# Arabidopsis thaliana XTH8, Probable xyloglucan endotransglucosylase/hydrolase protein 8

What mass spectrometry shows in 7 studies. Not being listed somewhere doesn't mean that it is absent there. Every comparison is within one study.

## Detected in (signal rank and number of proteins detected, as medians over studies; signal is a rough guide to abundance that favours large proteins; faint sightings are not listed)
root [no. 2700 of 7800 (2 studies, 2000 to 3400)]
whole plant [no. 4300 of 7700 (2 studies, 3100 to 5500)]

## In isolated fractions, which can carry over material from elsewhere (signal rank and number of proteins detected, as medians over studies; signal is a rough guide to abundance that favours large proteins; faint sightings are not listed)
hypocotyl, membranes [no. 160 of 910 (1 study)]
hypocotyl, cytosol [no. 600 of 2900 (1 study)]

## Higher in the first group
nitrogen starvation vs control with nitrogen — Arabidopsis thaliana Col-0 plants — 1.7-fold (n=4)

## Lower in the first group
ciaf1-1 mutant vs wild type Col-0 — leaves of mature rosette of Arabidopsis thaliana — 1.6-fold (n=2)
24 h white light vs 0 h (etiolated) — whole seedlings of Arabidopsis thaliana Col-0 grown 3 days in the dark — 1.9-fold (n=3)
48 h white light vs 0 h (etiolated) — whole seedlings of Arabidopsis thaliana Col-0 grown 3 days in the dark — 2.5-fold (n=3)
72 h white light vs 0 h (etiolated) — whole seedlings of Arabidopsis thaliana Col-0 grown 3 days in the dark — 3.7-fold (n=3)
96 h white light vs 0 h (etiolated) — whole seedlings of Arabidopsis thaliana Col-0 grown 3 days in the dark — 4-fold (n=3)
carbon starvation vs control with carbon — Arabidopsis thaliana Col-0 plants — 1.9-fold (n=4)
carbon starvation vs control with carbon, in atg5 knockout — Arabidopsis thaliana plants — 3.2-fold (n=4)
carbon starvation vs control with carbon, in atg7 knockout — Arabidopsis thaliana plants — 3.4-fold (n=4)
carbon starvation vs control with carbon, in atg8 nine-gene mutant — Arabidopsis thaliana plants — 3.2-fold (n=4)